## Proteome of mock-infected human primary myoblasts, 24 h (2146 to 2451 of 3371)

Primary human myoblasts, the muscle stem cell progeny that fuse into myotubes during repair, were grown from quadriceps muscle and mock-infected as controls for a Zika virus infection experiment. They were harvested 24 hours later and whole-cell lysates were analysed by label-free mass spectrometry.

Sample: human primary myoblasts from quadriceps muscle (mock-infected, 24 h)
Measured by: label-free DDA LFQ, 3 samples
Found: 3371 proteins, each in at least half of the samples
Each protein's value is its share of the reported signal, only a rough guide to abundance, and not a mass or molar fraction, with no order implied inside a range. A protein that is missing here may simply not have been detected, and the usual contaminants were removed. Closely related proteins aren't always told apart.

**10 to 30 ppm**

| gene | accession | protein name |
| --- | --- | --- |
| AAMDC | Q9H7C9 | Mth938 domain-containing protein |
| AARSD1 | Q9BTE6 | Alanyl-tRNA editing protein Aarsd1 |
| ABCC1 | P33527 | Multidrug resistance-associated protein 1 |
| ABCF3 | Q9NUQ8 | ATP-binding cassette sub-family F member 3 |
| ABR | Q12979 | Active breakpoint cluster region-related protein |
| ABRAXAS2 | Q15018 | BRISC complex subunit Abraxas 2 |
| ACADM | P11310 | Medium-chain specific acyl-CoA dehydrogenase, mitochondrial |
| ADA | P00813 | Adenosine deaminase |
| ADI1 | Q9BV57 | Acireductone dioxygenase |
| AFG3L2 | Q9Y4W6 | Mitochondrial inner membrane m-AAA protease component AFG3L2 |
| AK5 | Q9Y6K8 | Adenylate kinase isoenzyme 5 |
| ALAD | P13716 | Delta-aminolevulinic acid dehydratase |
| ALDH16A1 | Q8IZ83 | Aldehyde dehydrogenase family 16 member A1 |
| ALDH4A1 | P30038 | Delta-1-pyrroline-5-carboxylate dehydrogenase, mitochondrial |
| AMIGO2 | Q86SJ2 | Amphoterin-induced protein 2 |
| ANKLE2 | Q86XL3 | Ankyrin repeat and LEM domain-containing protein 2 |
| ANO6 | Q4KMQ2 | Anoctamin-6 |
| APBB2 | Q92870 | Amyloid beta precursor protein binding family B member 2 |
| APPL2 | Q8NEU8 | DCC-interacting protein 13-beta |
| ARHGEF10 | O15013 | Rho guanine nucleotide exchange factor 10 |
| ARIH1 | Q9Y4X5 | E3 ubiquitin-protein ligase ARIH1 |
| ARL2BP | Q9Y2Y0 | ADP-ribosylation factor-like protein 2-binding protein |
| ARMC1 | Q9NVT9 | Armadillo repeat-containing protein 1 |
| ARMC6 | Q6NXE6 | Armadillo repeat-containing protein 6 |
| ARMCX2 | Q7L311 | Armadillo repeat-containing X-linked protein 2 |
| ARMCX3 | Q9UH62 | Armadillo repeat-containing X-linked protein 3 |
| ASMTL | O95671 | Probable bifunctional dTTP/UTP pyrophosphatase/methyltransferase protein |
| ATAD1 | Q8NBU5 | Outer mitochondrial transmembrane helix translocase |
| ATP2B3 | Q16720 | Plasma membrane calcium-transporting ATPase 3 |
| ATP5MF | P56134 | ATP synthase F(0) complex subunit f, mitochondrial |
| ATP6V1F | Q16864 | V-type proton ATPase subunit F |
| BCAP29 | Q9UHQ4 | B-cell receptor-associated protein 29 |
| BCCIP | Q9P287 | BRCA2 and CDKN1A-interacting protein |
| BNIP3L | O60238 | BCL2/adenovirus E1B 19 kDa protein-interacting protein 3-like |
| BOP1 | Q14137 | Ribosome biogenesis protein BOP1 |
| BPNT2 | Q9NX62 | Golgi-resident adenosine 3',5'-bisphosphate 3'-phosphatase |
| BRIX1 | Q8TDN6 | Ribosome biogenesis protein BRX1 homolog |
| BSDC1 | Q9NW68 | BSD domain-containing protein 1 |
| C12orf57 | Q99622 | Protein C10 |
| C1QBP | Q07021 | Complement component 1 Q subcomponent-binding protein, mitochondrial |
| CBX1 | P83916 | Chromobox protein homolog 1 |
| CCAR1 | Q8IX12 | Cell division cycle and apoptosis regulator protein 1 |
| CCDC93 | Q567U6 | Coiled-coil domain-containing protein 93 |
| CCNDBP1 | O95273 | Cyclin-D1-binding protein 1 |
| CDH2 | P19022 | Cadherin-2 |
| CHCHD2/CHCHD2P9 | Q9Y6H1 | Coiled-coil-helix-coiled-coil-helix domain-containing protein 2 |
| CHMP1A | Q9HD42 | Charged multivesicular body protein 1a |
| CHMP3 | Q9Y3E7 | Charged multivesicular body protein 3 |
| CHMP4A | Q9BY43 | Charged multivesicular body protein 4a |
| CHMP6 | Q96FZ7 | Charged multivesicular body protein 6 |
| CHPF | Q8IZ52 | Chondroitin sulfate synthase 2 |
| CLASP1 | Q7Z460 | CLIP-associating protein 1 |
| CLASP2 | O75122 | CLIP-associating protein 2 |
| CLPTM1L | Q96KA5 | Lipid scramblase CLPTM1L |
| COBLL1 | Q53SF7 | Cordon-bleu protein-like 1 |
| COG2 | Q14746 | Conserved oligomeric Golgi complex subunit 2 |
| COMMD1 | Q8N668 | COMM domain-containing protein 1 |
| COMMD3 | Q9UBI1 | COMM domain-containing protein 3 |
| COMMD8 | Q9NX08 | COMM domain-containing protein 8 |
| COMMD9 | Q9P000 | COMM domain-containing protein 9 |
| CPOX | P36551 | Oxygen-dependent coproporphyrinogen-III oxidase, mitochondrial |
| CROCC2 | H7BZ55 | Ciliary rootlet coiled-coil protein 2 |
| CSTF1 | Q05048 | Cleavage stimulation factor subunit 1 |
| CSTF2 | P33240 | Cleavage stimulation factor subunit 2 |
| CUL4B | Q13620 | Cullin-4B |
| CYB5A | P00167 | Cytochrome b5 |
| DAPK3 | O43293 | Death-associated protein kinase 3 |
| DCTN5 | Q9BTE1 | Dynactin subunit 5 |
| DDX27 | Q96GQ7 | Probable ATP-dependent RNA helicase DDX27 |
| DHRS4 | Q9BTZ2 | Dehydrogenase/reductase SDR family member 4 |
| DRAP1 | Q14919 | Dr1-associated corepressor |
| DYNLT1 | P63172 | Dynein light chain Tctex-type 1 |
| EDIL3 | O43854 | EGF-like repeat and discoidin I-like domain-containing protein 3 |
| EIF4EBP1 | Q13541 | Eukaryotic translation initiation factor 4E-binding protein 1 |
| EIF4G3 | O43432 | Eukaryotic translation initiation factor 4 gamma 3 |
| ELMO2 | Q96JJ3 | Engulfment and cell motility protein 2 |
| EMC2 | Q15006 | ER membrane protein complex subunit 2 |
| EMC7 | Q9NPA0 | Endoplasmic reticulum membrane protein complex subunit 7 |
| EMC8 | O43402 | ER membrane protein complex subunit 8 |
| ENY2 | Q9NPA8 | Transcription and mRNA export factor ENY2 |
| EOGT | Q5NDL2 | EGF domain-specific O-linked N-acetylglucosamine transferase |
| EPG5 | Q9HCE0 | Ectopic P granules protein 5 homolog |
| EPS15 | P42566 | Epidermal growth factor receptor substrate 15 |
| ERGIC2 | Q96RQ1 | Endoplasmic reticulum-Golgi intermediate compartment protein 2 |
| ERGIC3 | Q9Y282 | Endoplasmic reticulum-Golgi intermediate compartment protein 3 |
| ERLEC1 | Q96DZ1 | Endoplasmic reticulum lectin 1 |
| ETHE1 | O95571 | Persulfide dioxygenase ETHE1, mitochondrial |
| FAM50A | Q14320 | Protein FAM50A |
| FAS | P25445 | Tumor necrosis factor receptor superfamily member 6 |
| FBLIM1 | Q8WUP2 | Filamin-binding LIM protein 1 |
| FDXR | P22570 | NADPH:adrenodoxin oxidoreductase, mitochondrial |
| FHOD1 | Q9Y613 | FH1/FH2 domain-containing protein 1 |
| FIP1L1 | Q6UN15 | Pre-mRNA 3'-end-processing factor FIP1 |
| FKBP14 | Q9NWM8 | Peptidyl-prolyl cis-trans isomerase FKBP14 |
| FNTA | P49354 | Protein farnesyltransferase/geranylgeranyltransferase type-1 subunit alpha |
| FTL | P02792 | Ferritin light chain |
| FTO | Q9C0B1 | Alpha-ketoglutarate-dependent dioxygenase FTO |
| FTSJ3 | Q8IY81 | pre-rRNA 2'-O-ribose RNA methyltransferase FTSJ3 |
| GALE | Q14376 | UDP-glucose 4-epimerase |
| GATAD2B | Q8WXI9 | Transcriptional repressor p66-beta |
| GCLC | P48506 | Glutamate--cysteine ligase catalytic subunit |
| GEMIN5 | Q8TEQ6 | Gem-associated protein 5 |
| GGCT | O75223 | Gamma-glutamylcyclotransferase |
| GID8 | Q9NWU2 | Glucose-induced degradation protein 8 homolog |
| GIT1 | Q9Y2X7 | ARF GTPase-activating protein GIT1 |
| GJA1 | P17302 | Gap junction alpha-1 protein |
| GLTP | Q9NZD2 | Glycolipid transfer protein |
| GNAQ | P50148 | Guanine nucleotide-binding protein G(q) subunit alpha |
| GNL1 | P36915 | Guanine nucleotide-binding protein-like 1 |
| GNL3 | Q9BVP2 | Guanine nucleotide-binding protein-like 3 |
| GNPDA1 | P46926 | Glucosamine-6-phosphate deaminase 1 |
| GOLPH3 | Q9H4A6 | Golgi phosphoprotein 3 |
| GOSR2 | O14653 | Golgi SNAP receptor complex member 2 |
| GPX4 | P36969 | Phospholipid hydroperoxide glutathione peroxidase GPX4 |
| GTF2I | P78347 | General transcription factor II-I |
| HACD2 | Q6Y1H2 | Very-long-chain (3R)-3-hydroxyacyl-CoA dehydratase 2 |
| HIBCH | Q6NVY1 | 3-hydroxyisobutyryl-CoA hydrolase, mitochondrial |
| HMBS | P08397 | Porphobilinogen deaminase |
| HSPA4L | O95757 | Heat shock 70 kDa protein 4L |
| HYPK | Q9NX55 | Huntingtin-interacting protein K |
| ICAM1 | P05362 | Intercellular adhesion molecule 1 |
| IDUA | P35475 | Alpha-L-iduronidase |
| IFIT5 | Q13325 | Interferon-induced protein with tetratricopeptide repeats 5 |
| IKBKG | Q9Y6K9 | NF-kappa-B essential modulator |
| INPP1 | P49441 | Inositol polyphosphate 1-phosphatase |
| IPO4 | Q8TEX9 | Importin-4 |
| ITGA4 | P13612 | Integrin alpha-4 |
| ITGA7 | Q13683 | Integrin alpha-7 |
| IVD | P26440 | Isovaleryl-CoA dehydrogenase, mitochondrial |
| KCMF1 | Q9P0J7 | E3 ubiquitin-protein ligase KCMF1 |
| KCTD12 | Q96CX2 | BTB/POZ domain-containing protein KCTD12 |
| KIF13A | Q9H1H9 | Kinesin-like protein KIF13A |
| KLC2 | Q9H0B6 | Kinesin light chain 2 |
| L1CAM | P32004 | Neural cell adhesion molecule L1 |
| LAMTOR4 | Q0VGL1 | Ragulator complex protein LAMTOR4 |
| LANCL2 | Q9NS86 | LanC-like protein 2 |
| LARP4B | Q92615 | La-related protein 4B |
| LIMS4/LIMS3 | P0CW20 | LIM and senescent cell antigen-like-containing domain protein 4 |
| LSM14A | Q8ND56 | Protein LSM14 homolog A |
| LSM5 | Q9Y4Y9 | U6 snRNA-associated Sm-like protein LSm5 |
| LSM8 | O95777 | U6 snRNA-associated Sm-like protein LSm8 |
| LYPLAL1 | Q5VWZ2 | Lysophospholipase-like protein 1 |
| MAGED1 | Q9Y5V3 | Melanoma-associated antigen D1 |
| MAP3K20 | Q9NYL2 | Mitogen-activated protein kinase kinase kinase 20 |
| MAP4K5 | Q9Y4K4 | Mitogen-activated protein kinase kinase kinase kinase 5 |
| MCU | Q8NE86 | Calcium uniporter protein, mitochondrial |
| MFN2 | O95140 | Mitofusin-2 |
| MOB4 | Q9Y3A3 | MOB-like protein phocein |
| MPZL1 | O95297 | Myelin protein zero-like protein 1 |
| MTHFD2 | P13995 | Bifunctional methylenetetrahydrofolate dehydrogenase/cyclohydrolase, mitochondrial |
| MTMR6 | Q9Y217 | Phosphatidylinositol-3,5-bisphosphate 3-phosphatase MTMR6 |
| MTX2 | O75431 | Metaxin-2 |
| MYBBP1A | Q9BQG0 | Myb-binding protein 1A |
| MYCBP | Q99417 | c-Myc-binding protein |
| MYL6B | P14649 | Myosin light chain 6B |
| MYO18A | Q92614 | Unconventional myosin-XVIIIa |
| MYO9B | Q13459 | Unconventional myosin-IXb |
| NAGA | P17050 | Alpha-N-acetylgalactosaminidase |
| NAT10 | Q9H0A0 | RNA cytidine acetyltransferase |
| NCSTN | Q92542 | Nicastrin |
| NDRG3 | Q9UGV2 | Protein NDRG3 |
| NDUFA4 | O00483 | Cytochrome c oxidase subunit NDUFA4 |
| NDUFA6 | P56556 | NADH dehydrogenase [ubiquinone] 1 alpha subcomplex subunit 6 |
| NDUFV1 | P49821 | NADH dehydrogenase [ubiquinone] flavoprotein 1, mitochondrial |
| NECAP2 | Q9NVZ3 | Adaptin ear-binding coat-associated protein 2 |
| NGFR | P08138 | Tumor necrosis factor receptor superfamily member 16 |
| NOL3 | O60936 | Nucleolar protein 3 |
| NOP10 | Q9NPE3 | H/ACA ribonucleoprotein complex subunit 3 |
| NPEPL1 | Q8NDH3 | Probable aminopeptidase NPEPL1 |
| NQO2 | P16083 | Ribosyldihydronicotinamide dehydrogenase [quinone] |
| NTMT1 | Q9BV86 | N-terminal Xaa-Pro-Lys N-methyltransferase 1 |
| NUBP2 | Q9Y5Y2 | Cytosolic Fe-S cluster assembly factor NUBP2 |
| NUDCD1 | Q96RS6 | NudC domain-containing protein 1 |
| NUDCD2 | Q8WVJ2 | NudC domain-containing protein 2 |
| NUDT2 | P50583 | Bis(5'-nucleosyl)-tetraphosphatase [asymmetrical] |
| NUDT9 | Q9BW91 | ADP-ribose pyrophosphatase, mitochondrial |
| NUMBL | Q9Y6R0 | Numb-like protein |
| NUP153 | P49790 | Nuclear pore complex protein Nup153 |
| NUP205 | Q92621 | Nuclear pore complex protein Nup205 |
| NUP43 | Q8NFH3 | Nucleoporin Nup43 |
| NXN | Q6DKJ4 | Nucleoredoxin |
| OGT | O15294 | UDP-N-acetylglucosamine--peptide N-acetylglucosaminyltransferase 110 kDa subunit |
| OVCA2 | Q8WZ82 | Esterase OVCA2 |
| P3H2 | Q8IVL5 | Prolyl 3-hydroxylase 2 |
| P3H4 | Q92791 | Endoplasmic reticulum protein SC65 |
| PALM | O75781 | Paralemmin-1 |
| PANK4 | Q9NVE7 | 4'-phosphopantetheine phosphatase |
| PARP4 | Q9UKK3 | Protein mono-ADP-ribosyltransferase PARP4 |
| PCYT1A | P49585 | Choline-phosphate cytidylyltransferase A |
| PCYT2 | Q99447 | Ethanolamine-phosphate cytidylyltransferase |
| PEX14 | O75381 | Peroxisomal membrane protein PEX14 |
| PGM5 | Q15124 | Phosphoglucomutase-like protein 5 |
| PHF5A | Q7RTV0 | PHD finger-like domain-containing protein 5A |
| PIP4K2B | P78356 | Phosphatidylinositol 5-phosphate 4-kinase type-2 beta |
| PITHD1 | Q9GZP4 | PITH domain-containing protein 1 |
| PLCG1 | P19174 | 1-phosphatidylinositol 4,5-bisphosphate phosphodiesterase gamma-1 |
| PLEKHO2 | Q8TD55 | Pleckstrin homology domain-containing family O member 2 |
| POLDIP2 | Q9Y2S7 | Polymerase delta-interacting protein 2 |
| POLR2C | P19387 | DNA-directed RNA polymerase II subunit RPB3 |
| POLR2E | P19388 | DNA-directed RNA polymerases I, II, and III subunit RPABC1 |
| POSTN | Q15063 | Periostin |
| PPM1A | P35813 | Protein phosphatase 1A |
| PPP1R12C | Q9BZL4 | Protein phosphatase 1 regulatory subunit 12C |
| PPP2R5E | Q16537 | Serine/threonine-protein phosphatase 2A 56 kDa regulatory subunit epsilon isoform |
| PREB | Q9HCU5 | Guanine nucleotide-exchange factor SEC12 |
| PRKACB | P22694 | cAMP-dependent protein kinase catalytic subunit beta |
| PRPSAP1 | Q14558 | Phosphoribosyl pyrophosphate synthase-associated protein 1 |
| PRSS23 | O95084 | Serine protease 23 |
| PSMG1 | O95456 | Proteasome assembly chaperone 1 |
| PTGFRN | Q9P2B2 | Prostaglandin F2 receptor negative regulator |
| PTK2 | Q05397 | Focal adhesion kinase 1 |
| PTPN14 | Q15678 | Tyrosine-protein phosphatase non-receptor type 14 |
| PUM1 | Q14671 | Pumilio homolog 1 |
| PYCR3 | Q53H96 | Pyrroline-5-carboxylate reductase 3 |
| RAB13 | P51153 | Ras-related protein Rab-13 |
| RAB3B | P20337 | Ras-related protein Rab-3B |
| RABGAP1 | Q9Y3P9 | Rab GTPase-activating protein 1 |
| RABL3 | Q5HYI8 | Rab-like protein 3 |
| RAD23A | P54725 | UV excision repair protein RAD23 homolog A |
| RAD50 | Q92878 | DNA repair protein RAD50 |
| RAE1 | P78406 | mRNA export factor RAE1 |
| RALB | P11234 | Ras-related protein Ral-B |
| RBFOX2/RBFOX1/RBFOX3 | O43251 | RNA binding protein fox-1 homolog 2 |
| RBM12 | Q9NTZ6 | RNA-binding protein 12 |
| RBMS1 | P29558 | RNA-binding motif, single-stranded-interacting protein 1 |
| RHEB | Q15382 | GTP-binding protein Rheb |
| RILPL1 | Q5EBL4 | RILP-like protein 1 |
| RNMT | O43148 | mRNA cap guanine-N(7) methyltransferase |
| ROCK1 | Q13464 | Rho-associated protein kinase 1 |
| RRM1 | P23921 | Ribonucleoside-diphosphate reductase large subunit |
| RRP12 | Q5JTH9 | RRP12-like protein |
| RTN3 | O95197 | Reticulon-3 |
| SCAMP2 | O15127 | Secretory carrier-associated membrane protein 2 |
| SDCBP | O00560 | Syntenin-1 |
| SEC23B | Q15437 | Protein transport protein Sec23B |
| SEH1L | Q96EE3 | Nucleoporin SEH1 |
| SELENOM | Q8WWX9 | Selenoprotein M |
| SGTB | Q96EQ0 | Small glutamine-rich tetratricopeptide repeat-containing protein beta |
| SH2D4A | Q9H788 | SH2 domain-containing protein 4A |
| SH3BP5L | Q7L8J4 | SH3 domain-binding protein 5-like |
| SHC1 | P29353 | SHC-transforming protein 1 |
| SLC25A1 | P53007 | Tricarboxylate transport protein, mitochondrial |
| SMC3 | Q9UQE7 | Structural maintenance of chromosomes protein 3 |
| SNAP29 | O95721 | Synaptosomal-associated protein 29 |
| SNRNP40 | Q96DI7 | U5 small nuclear ribonucleoprotein 40 kDa protein |
| SNW1 | Q13573 | SNW domain-containing protein 1 |
| SNX17 | Q15036 | Sorting nexin-17 |
| SNX27 | Q96L92 | Sorting nexin-27 |
| SNX4 | O95219 | Sorting nexin-4 |
| SNX5 | Q9Y5X3 | Sorting nexin-5 |
| SON | P18583 | Protein SON |
| SORBS3 | O60504 | Vinexin |
| SP100 | P23497 | Nuclear autoantigen Sp-100 |
| SRA1 | Q9HD15 | Steroid receptor RNA activator 1 |
| SRP19 | P09132 | Signal recognition particle 19 kDa protein |
| SRPK2 | P78362 | SRSF protein kinase 2 |
| SRR | Q9GZT4 | Serine racemase |
| STAM2 | O75886 | Signal transducing adapter molecule 2 |
| STAMBP | O95630 | STAM-binding protein |
| STRN | O43815 | Striatin |
| STX18 | Q9P2W9 | Syntaxin-18 |
| STXBP6 | Q8NFX7 | Syntaxin-binding protein 6 |
| SUMO1 | P63165 | Small ubiquitin-related modifier 1 |
| SUN1 | O94901 | SUN domain-containing protein 1 |
| SYNC | Q9H7C4 | Syncoilin |
| SYNJ2BP | P57105 | Synaptojanin-2-binding protein |
| SZRD1 | Q7Z422 | SUZ RNA-binding domain-containing |
| TAOK1 | Q7L7X3 | Serine/threonine-protein kinase TAO1 |
| TBC1D23 | Q9NUY8 | TBC1 domain family member 23 |
| TBC1D5 | Q92609 | TBC1 domain family member 5 |
| TBK1 | Q9UHD2 | Serine/threonine-protein kinase TBK1 |
| TBL1XR1 | Q9BZK7 | F-box-like/WD repeat-containing protein TBL1XR1 |
| TCF25 | Q9BQ70 | Ribosome quality control complex subunit TCF25 |
| TCOF1 | Q13428 | Treacle protein |
| TCP11L1 | Q9NUJ3 | T-complex protein 11-like protein 1 |
| TIMM9 | Q9Y5J7 | Mitochondrial import inner membrane translocase subunit Tim9 |
| TKFC | Q3LXA3 | Triokinase/FMN cyclase |
| TM9SF4 | Q92544 | Transmembrane 9 superfamily member 4 |
| TMED5 | Q9Y3A6 | Transmembrane emp24 domain-containing protein 5 |
| TMTC3 | Q6ZXV5 | Protein O-mannosyl-transferase TMTC3 |
| TOMM40 | O96008 | Mitochondrial import receptor subunit TOM40 homolog |
| TOR1A | O14656 | Torsin-1A |
| TRMT112 | Q9UI30 | Multifunctional methyltransferase subunit TRM112-like protein |
| TSC22D3 | Q99576 | TSC22 domain family protein 3 |
| TUBG1/TUBG2 | P23258 | Tubulin gamma-1 chain |
| TXNDC9 | O14530 | Thioredoxin domain-containing protein 9 |
| U2SURP | O15042 | U2 snRNP-associated SURP motif-containing protein |
| UBE2R2 | Q712K3 | Ubiquitin-conjugating enzyme E2 R2 |
| UBE3A | Q05086 | Ubiquitin-protein ligase E3A |
| UBLCP1 | Q8WVY7 | Ubiquitin-like domain-containing CTD phosphatase 1 |
| UCHL5 | Q9Y5K5 | Ubiquitin carboxyl-terminal hydrolase isozyme L5 |
| UQCRH | P07919 | Cytochrome b-c1 complex subunit 6, mitochondrial |
| VCPIP1 | Q96JH7 | Deubiquitinating protein VCPIP1 |
| VPS25 | Q9BRG1 | Vacuolar protein-sorting-associated protein 25 |
| VPS28 | Q9UK41 | Vacuolar protein sorting-associated protein 28 homolog |
| VPS33A | Q96AX1 | Vacuolar protein sorting-associated protein 33A |
| VPS35L | Q7Z3J2 | VPS35 endosomal protein-sorting factor-like |
| WASL | O00401 | Actin nucleation-promoting factor WASL |
| WDR11 | Q9BZH6 | WD repeat-containing protein 11 |
| WDR18 | Q9BV38 | WD repeat-containing protein 18 |
| WDR82 | Q6UXN9 | WD repeat-containing protein 82 |
| WFS1 | O76024 | Wolframin |
| XPO7 | Q9UIA9 | Exportin-7 |
| YIF1B | Q5BJH7 | Protein YIF1B |
| ZFP36L1 | Q07352 | mRNA decay activator protein ZFP36L1 |
| ZW10 | O43264 | Centromere/kinetochore protein zw10 homolog |